malY – Protein MalY in Escherichia coli

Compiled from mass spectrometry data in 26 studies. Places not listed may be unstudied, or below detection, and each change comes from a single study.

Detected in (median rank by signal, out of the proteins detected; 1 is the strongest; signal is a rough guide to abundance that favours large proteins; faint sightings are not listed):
• cultured cells: rank 1200 of 2300 (19 studies, middle half 1000 to 1400)
• biofilm: rank 1300 of 2400 (1 study)
• cultured cells (Escherichia coli with Escherichia virus T7): rank 1600 of 2700 (1 study)

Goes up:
• periplasmic hGH production (PhoA signal peptide) vs empty vector — Escherichia coli W3110 Δrha cells carrying a rhamnose-inducible expression vector, grown in LB — quantified only in PhoA-hGH (n=3)
• early stationary phase vs exponential phase — Escherichia coli K-12 DH5α cells grown in M9LB medium — 1.8-fold (n=3)

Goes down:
• editing-deficient IleRS vs wild-type IleRS, both with clpB deletion and valine added — Escherichia coli K-12 cells — 1.5-fold (n=4)
• editing-deficient IleRS vs wild-type IleRS, both with clpB deletion and norvaline added — Escherichia coli K-12 cells — 2-fold (n=4)
• valine added vs no addition, editing-deficient IleRS with clpB deletion — Escherichia coli K-12 cells — 1.8-fold (n=4)
• norvaline added vs no addition, editing-deficient IleRS with clpB deletion — Escherichia coli K-12 cells — 1.9-fold (n=4); this study has 2 more such comparisons
• 90 min outgrowth vs stationary phase (0 min) — Escherichia coli K-12 cells growing in LB — 7.1-fold (n=2)
• nitroxoline-resistant mutant M7 vs wild type — Escherichia coli ATCC 25922 grown to early stationary phase in Mueller-Hinton broth — 1.6-fold (n=4)
• 5x rnpA49 amplification vs rnpA49 parent, both at 40 C — Escherichia coli K-12 MG1655 cultures — 1.4-fold (n=2)
• corramycin (0.125x MIC) vs DMSO — Escherichia coli ATCC 25922 cells grown in LB to early stationary phase — 1.6-fold (n=4)
• K4M* strain vs K4e parental strain, during mevalonate production — engineered formatotrophic Escherichia coli K4 strains carrying the mevalonate pathway plasmid — 2-fold (n=4)